Title: Oryza sativa OsJ_25614 Hydroxyproline-rich glycoprotein family protein

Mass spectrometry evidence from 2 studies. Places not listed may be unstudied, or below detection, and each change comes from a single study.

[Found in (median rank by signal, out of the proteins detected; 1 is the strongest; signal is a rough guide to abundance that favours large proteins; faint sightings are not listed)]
seed	#760 of 6000 (1 study)
leaf	#2100 of 7700 (2 studies, 940 to 3300)

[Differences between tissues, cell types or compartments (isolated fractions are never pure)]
seed vs leaf [Oryza sativa]: 1.6× higher (n=3)